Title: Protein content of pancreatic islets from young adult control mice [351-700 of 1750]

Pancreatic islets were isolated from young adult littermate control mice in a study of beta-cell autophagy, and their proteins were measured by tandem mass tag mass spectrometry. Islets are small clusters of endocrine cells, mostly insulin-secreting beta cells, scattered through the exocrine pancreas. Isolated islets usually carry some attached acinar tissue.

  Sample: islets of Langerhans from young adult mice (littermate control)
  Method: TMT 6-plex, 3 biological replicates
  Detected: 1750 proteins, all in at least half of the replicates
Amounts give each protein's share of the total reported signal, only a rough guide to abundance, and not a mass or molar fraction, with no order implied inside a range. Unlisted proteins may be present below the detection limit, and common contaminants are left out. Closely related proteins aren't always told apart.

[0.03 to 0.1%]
A2m (Alpha-2-macroglobulin-P); Abat (4-aminobutyrate aminotransferase, mitochondrial); Abcd3 (ATP-binding cassette sub-family D member 3); Abhd14b (Protein ABHD14B); Acadl (Long-chain-specific acyl-CoA dehydrogenase, mitochondrial); Acadsb (Short/branched chain specific acyl-CoA dehydrogenase, mitochondrial); Acadvl (Very long-chain specific acyl-CoA dehydrogenase, mitochondrial); Actn1 (Alpha actinin 1a); Actr1b (Beta-centractin); Actr3 (Actin-related protein 3); Adh1 (Alcohol dehydrogenase 1); Adk (Adenosine kinase); Aimp1 (Aminoacyl tRNA synthase complex-interacting multifunctional protein 1); Ak1 (Adenylate kinase isoenzyme 1); Akr1a1 (Aldo-keto reductase family 1 member A1); Akr1c13 (Aldo-keto reductase family 1 member C13); Aldh18a1 (Delta-1-pyrroline-5-carboxylate synthase); Aldh5a1 (Succinate-semialdehyde dehydrogenase, mitochondrial); Aldh6a1 (Methylmalonate-semialdehyde/malonate-semialdehyde dehydrogenase [acylating], mitochondrial); Aldh7a1 (Alpha-aminoadipic semialdehyde dehydrogenase); Alg2 (Alpha-1,3/1,6-mannosyltransferase ALG2); Ampd2 (AMP deaminase 2); Ap1b1 (AP-1 complex subunit beta-1); Ap2m1 (AP-2 complex subunit mu); Apeh (Acylamino-acid-releasing enzyme); Arf3 (ADP-ribosylation factor 3).
Arfgap3 (ADP-ribosylation factor GTPase-activating protein 3); Arhgap1 (Rho GTPase-activating protein 1); Arl8a (ADP-ribosylation factor-like protein 8A); Arpc2 (Actin-related protein 2/3 complex subunit 2); Arpc3 (Actin-related protein 2/3 complex subunit 3); Arpc4 (Actin-related protein 2/3 complex subunit 4); Arpc5 (Actin-related protein 2/3 complex subunit 5); Asah1 (Acid ceramidase); Atic (Bifunctional purine biosynthesis protein ATIC); Atp1b1 (Sodium/potassium-transporting ATPase subunit beta-1); Atp5f1e (ATP synthase F(1) complex subunit epsilon, mitochondrial); Atp5me (ATP synthase F(0) complex subunit e, mitochondrial); Atp5pd (ATP synthase peripheral stalk subunit d, mitochondrial); Atp5pf (ATP synthase peripheral stalk subunit F6, mitochondrial); Atp6v0d1 (V-type proton ATPase subunit d 1); Atp6v1c1 (V-type proton ATPase subunit C 1); Atpif1 (ATPase inhibitor, mitochondrial); Bcap31 (B-cell receptor-associated protein 31); Bphl (Serine hydrolase BPHL); C4b (Complement C4-B); Cadps (Calcium-dependent secretion activator 1); Capzb (Capping protein (Actin filament) muscle Z-line, beta, isoform CRA_a); Cars1 (Cysteine--tRNA ligase, cytoplasmic); Cbr1 (Carbonyl reductase [NADPH] 1); Cdh1 (Cadherin 1, isoform CRA_b); Cela2a (Chymotrypsin-like elastase family member 2A).
Cenpv (Centromere protein V); Chmp4b (Charged multivesicular body protein 4b); Cisd1 (CDGSH iron-sulfur domain-containing protein 1); Ckap4 (Cytoskeleton-associated protein 4); Ckb (Creatine kinase B-type); Clic1 (Chloride intracellular channel protein 1); Clta (Clathrin light chain A); Cltb (Clathrin light chain B); Cmas (Cytidine monophospho-N-acetylneuraminic acid synthetase); Cnpy2 (Protein canopy homolog 2); Cope (Coatomer subunit epsilon); Copg1 (Coatomer subunit gamma-1); Coro1b (Coronin-1B); Cpa1 (Carboxypeptidase A1); Cpa2 (Carboxypeptidase A2); Cpq (Carboxypeptidase Q); Cstb (Cystatin-B); Ctbp1 (C-terminal-binding protein 1); Ctnna1 (Catenin alpha-1); Ctnnb1 (Catenin beta-1); Ctrb1 (Chymotrypsinogen B); Ctrl (Chymopasin); Ctsd (Cathepsin D); Cttn (Src substrate cortactin); Dbi (Acyl-CoA-binding protein); Dctn1 (Dynactin subunit 1).
Ddc (Aromatic-L-amino-acid decarboxylase); Ddost (Dolichyl-diphosphooligosaccharide--protein glycosyltransferase 48 kDa subunit); Ddx17 (Probable ATP-dependent RNA helicase DDX17); Ddx3y (ATP-dependent RNA helicase DDX3Y); Decr1 (2,4-dienoyl-CoA reductase [(3E)-enoyl-CoA-producing], mitochondrial); Dhrs4 (Dehydrogenase/reductase SDR family member 4); Dlat (Dihydrolipoyllysine-residue acetyltransferase component of pyruvate dehydrogenase complex, mitochondrial); Dnajb11 (DnaJ homolog subfamily B member 11); Dnm2 (Dynamin-2); Dpp3 (Dipeptidyl peptidase 3); Dynll2 (Dynein light chain 2, cytoplasmic); Ece1 (Endothelin-converting enzyme 1); Echs1 (Enoyl-CoA hydratase, mitochondrial); Eef1d (Elongation factor 1-delta); Eif1ax (Eukaryotic translation initiation factor 1A, X-chromosomal); Eif2s1 (Eukaryotic translation initiation factor 2 subunit 1); Eif2s2 (Eukaryotic translation initiation factor 2 subunit 2); Eif2s3x (Eukaryotic translation initiation factor 2 subunit 3, X-linked); Eif3l (Eukaryotic translation initiation factor 3 subunit L); Eif4g1 (Eukaryotic translation initiation factor 4 gamma 1); Eif4h (Eukaryotic translation initiation factor 4H); Eif5a (Eukaryotic translation initiation factor 5A); Elavl1 (ELAV-like protein 1); Elob (Elongin-B); Eno2 (Gamma-enolase); Erlin2 (Erlin-2).
Erp27 (Endoplasmic reticulum resident protein 27); Esd (S-formylglutathione hydrolase); Esyt1 (Extended synaptotagmin-1); Etfa (Electron transfer flavoprotein subunit alpha, mitochondrial); Etfdh (Electron transfer flavoprotein-ubiquinone oxidoreductase, mitochondrial); F2 (Prothrombin); Fam151a (Protein FAM151A); Fdps (Farnesyl pyrophosphate synthase); Fkbp2 (Peptidyl-prolyl cis-trans isomerase FKBP2); Fkbp3 (Peptidyl-prolyl cis-trans isomerase FKBP3); G6pdx (Glucose-6-phosphate 1-dehydrogenase X); Gaa (Lysosomal alpha-glucosidase); Gatd3 (Glutamine amidotransferase-like class 1 domain-containing protein 3, mitochondrial); Gbas (Glioblastoma amplified sequence); Gch1 (GTP cyclohydrolase 1); Gfpt1 (Glutamine--fructose-6-phosphate aminotransferase [isomerizing] 1); Glo1 (Lactoylglutathione lyase); Glod4 (Glyoxalase domain-containing protein 4); Gm10020 (Ribosomal protein L15); Gm17669 (Protein Gm17669); Gm20425 (Protein Gm20425); Gm9493 (Protein Gm9493); Gmppb (Mannose-1-phosphate guanylyltransferase catalytic subunit beta); Gnao1 (Guanine nucleotide-binding protein G(o) subunit alpha); Gnpda1 (Glucosamine-6-phosphate deaminase 1); Gns (N-acetylglucosamine-6-sulfatase).
Golgb1 (Protein Golgb1); Gorasp2 (Golgi reassembly-stacking protein 2); Got1 (Aspartate aminotransferase, cytoplasmic); Gsr (Glutathione reductase, mitochondrial); Gstm2 (Glutathione S-transferase); H1-2 (Histone H1.2); H1-4 (Histone H1.4); H1-5 (Histone H1.5); H2ac20 (Histone H2A type 2-C); H2ac25 (Histone H2A type 3); H2bc18 (Histone H2B type 2-B); Hba-a1 (Alpha globin 1); Hbbt1 (Beta-globin); Hdgf (Hepatoma-derived growth factor); Hdlbp (Vigilin); Hexb (Beta-hexosaminidase subunit beta); Hid1 (Protein HID1); Hmgn3 (High mobility group nucleosome-binding domain-containing protein 3); Hnrnpab (Heterogeneous nuclear ribonucleoprotein A/B); Hnrnpf (Heterogeneous nuclear ribonucleoprotein F); Hnrnph1 (Heterogeneous nuclear ribonucleoprotein H); Hnrnpr (Heterogeneous nuclear ribonucleoprotein R); Hnrnpul2 (Heterogeneous nuclear ribonucleoprotein U-like protein 2); Hp1bp3 (Heterochromatin protein 1-binding protein 3); Hsph1 (Heat shock protein 105 kDa); Idh3g (Isocitrate dehydrogenase [NAD] subunit gamma 1, mitochondrial).
Igfbp7 (Insulin-like growth factor-binding protein 7); Ilf2 (Interleukin enhancer-binding factor 2); Impa1 (Inositol (Myo)-1(Or 4)-monophosphatase 1); Impdh1 (Inosine-5'-monophosphate dehydrogenase); Ins1 (Insulin-1); Ins2 (Insulin-2); Itih2 (Inter-alpha-trypsin inhibitor heavy chain H2); Itih4 (Inter alpha-trypsin inhibitor, heavy chain 4); Kif5b (Kinesin-1 heavy chain); Kpnb1 (Importin subunit beta-1); Lap3 (Cytosol aminopeptidase); Lasp1 (LIM and SH3 domain protein 1); Lman2 (Vesicular integral-membrane protein VIP36); Lonp1 (Lon protease homolog, mitochondrial); Lrpprc (Leucine-rich PPR motif-containing protein, mitochondrial); Lrrc59 (Leucine-rich repeat-containing protein 59); Macroh2a1 (Core histone macro-H2A.1); Macroh2a2 (Core histone macro-H2A.2); Magohb (Protein mago nashi homolog 2); Magt1 (Magnesium transporter protein 1); Man1a1 (Mannosyl-oligosaccharide 1,2-alpha-mannosidase IA); Map2 (Microtubule-associated protein); Mapre1 (Microtubule-associated protein RP/EB family member 1); Mettl7a1 (MCG20149, isoform CRA_a); Mtch2 (Mitochondrial carrier homolog 2); Myl6 (Myosin light polypeptide 6).
Myo6 (Unconventional myosin-VI); Nans (N-acetylneuraminate-9-phosphate synthase); Napg (Gamma-soluble NSF attachment protein); Nars1 (Asparagine--tRNA ligase, cytoplasmic); Ndufa10 (NADH dehydrogenase [ubiquinone] 1 alpha subcomplex subunit 10, mitochondrial); Ndufa2 (NADH dehydrogenase [ubiquinone] 1 alpha subcomplex subunit 2); Ndufa5 (NADH dehydrogenase [ubiquinone] 1 alpha subcomplex subunit 5); Ndufa8 (NADH dehydrogenase [ubiquinone] 1 alpha subcomplex subunit 8); Ndufa9 (NADH dehydrogenase [ubiquinone] 1 alpha subcomplex subunit 9, mitochondrial); Ndufs2 (NADH dehydrogenase [ubiquinone] iron-sulfur protein 2, mitochondrial); Ndufs3 (NADH dehydrogenase [ubiquinone] iron-sulfur protein 3, mitochondrial); Ndufv2 (NADH dehydrogenase [ubiquinone] flavoprotein 2, mitochondrial); Nipsnap1 (Protein NipSnap homolog 1); Npepps (Puromycin-sensitive aminopeptidase); Nsfl1c (NSFL1 cofactor p47); Nt5c3a (Cytosolic 5'-nucleotidase 3A); Nucb1 (Nucleobindin 1, isoform CRA_b); Ogdhl (Protein Ogdhl); Opa1 (Dynamin-like GTPase OPA1, mitochondrial); Oxct1 (Succinyl-CoA:3-ketoacid coenzyme A transferase 1, mitochondrial); Pa2g4 (Proliferation-associated protein 2G4); Pabpc4 (Polyadenylate-binding protein); Pafah1b2 (Platelet-activating factor acetylhydrolase IB subunit alpha2); Pcbp1 (Poly(rC)-binding protein 1); Pcca (Propionyl-CoA carboxylase alpha chain, mitochondrial); Pcsk1n (ProSAAS).
Pdha1 (Pyruvate dehydrogenase E1 component subunit alpha, somatic form, mitochondrial); Pdhb (Pyruvate dehydrogenase E1 component subunit beta, mitochondrial); Pdxdc1 (MCG129810, isoform CRA_c); Pebp1 (Phosphatidylethanolamine-binding protein 1); Pfkm (ATP-dependent 6-phosphofructokinase, muscle type); Pfn1 (Profilin-1); Pgam1 (Phosphoglycerate mutase 1); Pgd (6-phosphogluconate dehydrogenase, decarboxylating); Pgm2 (Phosphopentomutase); Pgrmc1 (Membrane-associated progesterone receptor component 1); Phgdh (D-3-phosphoglycerate dehydrogenase); Plpbp (Pyridoxal phosphate homeostasis protein); Pnlip (Pancreatic triacylglycerol lipase); Postn (Periostin); Ppa1 (Inorganic pyrophosphatase); Ppid (Peptidyl-prolyl cis-trans isomerase D); Ppp1r1a (Protein phosphatase 1 regulatory subunit 1A); Ppp2cb (Serine/threonine-protein phosphatase 2A catalytic subunit beta isoform); Ppp2r1a (Serine/threonine-protein phosphatase 2A 65 kDa regulatory subunit A alpha isoform); Prdx2 (Peroxiredoxin-2); Prdx3 (Thioredoxin-dependent peroxide reductase, mitochondrial); Prdx5 (Peroxiredoxin-5, mitochondrial); Prkacb (cAMP-dependent protein kinase catalytic subunit beta); Prkar2b (cAMP-dependent protein kinase type II-beta regulatory subunit); Prkca (Protein kinase C); Prpf19 (Pre-mRNA-processing factor 19).
Prrc1 (Protein PRRC1); Psma6 (Proteasome subunit alpha type-6); Psmb5 (Proteasome subunit beta type-5); Psmb7 (Proteasome subunit beta type-7); Psmc2 (26S protease regulatory subunit 7); Psmc3 (26S proteasome regulatory subunit 6A); Psmc4 (26S proteasome regulatory subunit 6B); Psmc5 (26S proteasome regulatory subunit 8); Psmc6 (26S proteasome regulatory subunit 10B); Psmd1 (26S proteasome non-ATPase regulatory subunit 1); Psmd11 (26S proteasome non-ATPase regulatory subunit 11); Psmd12 (26S proteasome non-ATPase regulatory subunit 12); Psmd13 (26S proteasome non-ATPase regulatory subunit 13); Psmd14 (26S proteasome non-ATPase regulatory subunit 14); Psmd3 (26S proteasome non-ATPase regulatory subunit 3); Psme1 (Proteasome activator complex subunit 1); Psme2 (Proteasome activator complex subunit 2); Ptprn2 (Receptor-type tyrosine-protein phosphatase N2); Purb (Transcriptional regulator protein Pur-beta); Pyy (Peptide YY); Rab10 (Ras-related protein Rab-10); Rab14 (Ras-related protein Rab-14); Rab18 (Ras-related protein Rab-18); Rab3d (Ras-related protein Rab-3D); Rab6a (Ras-related protein Rab-6A); Rac1 (RAS-related C3 botulinum substrate 1, isoform CRA_a).
Rars1 (Arginine--tRNA ligase, cytoplasmic); Rbp4 (Retinol-binding protein 4); Reg2 (Lithostathine-2); Rnase1 (Ribonuclease pancreatic); Rnase4 (Ribonuclease 4); Rnh1 (Ribonuclease inhibitor); Rpl11 (Large ribosomal subunit protein uL5); Rpl12 (Large ribosomal subunit protein uL11); Rpl18 (Large ribosomal subunit protein eL18); Rpl27a (Large ribosomal subunit protein uL15); Rpl31 (Large ribosomal subunit protein eL31); Rpl32 (Large ribosomal subunit protein eL32); Rpl34 (Large ribosomal subunit protein eL34); Rpl36 (Large ribosomal subunit protein eL36); Rpl36a (Large ribosomal subunit protein eL42); Rpl37 (Large ribosomal subunit protein eL37); Rplp0 (Large ribosomal subunit protein uL10); Rplp2 (Large ribosomal subunit protein P2); Rps13 (Small ribosomal subunit protein uS15); Rps15a (Small ribosomal subunit protein uS8); Rps24 (Small ribosomal subunit protein eS24); Rps25 (Small ribosomal subunit protein eS25); Rps28 (40S ribosomal protein S28); Rps5 (Small ribosomal subunit protein uS7); Rpsa (Small ribosomal subunit protein uS2); Rtcb (RNA-splicing ligase RtcB homolog).
S100a11 (Protein S100-A11); Samm50 (Sorting and assembly machinery component 50 homolog); Sar1a (GTP-binding protein SAR1a); Scfd1 (Sec1 family domain-containing protein 1); Scg5 (Neuroendocrine protein 7B2); Scrn1 (Secernin-1); Sec11a (Signal peptidase complex catalytic subunit SEC11); Sec13 (Protein SEC13 homolog); Sec22b (Vesicle-trafficking protein SEC22b); Sec23ip (SEC23-interacting protein); Sec62 (Translocation protein SEC62); Sept7 (Septin-7); Serpinc1 (Antithrombin-III); Sf3b3 (Splicing factor 3B subunit 3); Sfxn1 (Sideroflexin-1); Sgpl1 (Sphingosine-1-phosphate lyase 1); Skp1 (S-phase kinase-associated protein 1); Slc25a1 (Tricarboxylate transport protein, mitochondrial); Slc2a2 (Solute carrier family 2, facilitated glucose transporter member 2); Slc30a8 (Proton-coupled zinc antiporter SLC30A8); Slc38a10 (Putative sodium-coupled neutral amino acid transporter 10); Sod2 (Superoxide dismutase [Mn], mitochondrial); Spcs3 (Signal peptidase complex subunit 3); Sphkap (A-kinase anchor protein SPHKAP); Sptbn1 (Spectrin beta chain, non-erythrocytic 1); Srsf2 (Serine/arginine-rich splicing factor 2).
Srsf3 (Serine/arginine-rich splicing factor 3); Srsf6 (Serine/arginine-rich splicing factor 6); Srsf7 (Serine/arginine-rich splicing factor 7); Sst (Somatostatin); Stk26 (Serine/threonine-protein kinase 26); Suclg1 (Succinate--CoA ligase [ADP/GDP-forming] subunit alpha, mitochondrial); Tars1 (Threonine--tRNA ligase 1, cytoplasmic); Tfam (Transcription factor A, mitochondrial); Tfg (Protein Tfg); Thrap3 (Thyroid hormone receptor-associated protein 3); Tm9sf4 (Transmembrane 9 superfamily member 4); Tmed2 (Transmembrane emp24 domain-containing protein 2); Tmed4 (Transmembrane emp24 domain-containing protein 4); Tmed7 (Protein Tmed7); Tmsb4x (Thymosin beta-4); Tpd52 (Tumor protein D52); Tpm1 (Tropomyosin 1, alpha, isoform CRA_k); Trim28 (Transcription intermediary factor 1-beta); Try5 (Trypsin-5); Txnl1 (Thioredoxin-like protein 1); Txnrd1 (Thioredoxin reductase 1, cytoplasmic); Ube2l3 (Ubiquitin-conjugating enzyme E2 L3); Ube2n (Ubiquitin-conjugating enzyme E2 N); Ube2v1 (Ubiquitin-conjugating enzyme E2 variant 1); Uchl1 (Ubiquitin carboxyl-terminal hydrolase isozyme L1); Ufc1 (Ubiquitin-fold modifier-conjugating enzyme 1).
Ufl1 (E3 UFM1-protein ligase 1); Uqcrb (Cytochrome b-c1 complex subunit 7); Uqcrfs1 (Cytochrome b-c1 complex subunit Rieske, mitochondrial); Usp14 (Ubiquitin carboxyl-terminal hydrolase 14); Usp5 (Ubiquitin carboxyl-terminal hydrolase 5); Vcl (Vinculin); Vdac1 (Non-selective voltage-gated ion channel VDAC1); Vdac2 (Voltage-dependent anion-selective channel protein 2); Vdac3 (Voltage-dependent anion-selective channel protein 3); Ywhag (14-3-3 protein gamma); Ywhah (14-3-3 protein eta); Zmpste24 (CAAX prenyl protease 1 homolog).